# ATG7, Ubiquitin-like modifier-activating enzyme atg7 in Arabidopsis thaliana

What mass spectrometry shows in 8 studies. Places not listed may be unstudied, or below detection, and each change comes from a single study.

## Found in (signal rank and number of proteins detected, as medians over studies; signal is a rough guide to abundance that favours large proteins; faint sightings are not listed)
* root; rank 2900 of 7600 (3 studies, 2000 to 4500)
* seed; rank 3600 of 7800 (1 study)
* seedling; rank 3500 of 6200 (2 studies, 2700 to 4200)

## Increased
* Cvi-0 vs Col-0, imbibed seeds, polysomal fraction, in seeds of Arabidopsis thaliana accession Cvi-0 vs seeds of Arabidopsis thaliana accession Col-0: 2.1× (n=3)
* carbon starvation vs control with carbon, in Arabidopsis thaliana Col-0 plants: 1.7× (n=4)
* nitrogen starvation vs control with nitrogen, in Arabidopsis thaliana Col-0 plants: 1.9× (n=4)
* carbon starvation vs control with carbon, in atg5 knockout, in Arabidopsis thaliana plants: 4.9× (n=4)
* nitrogen starvation vs control with nitrogen, in atg5 knockout, in Arabidopsis thaliana plants: 2.8× (n=4); this study has 2 more such comparisons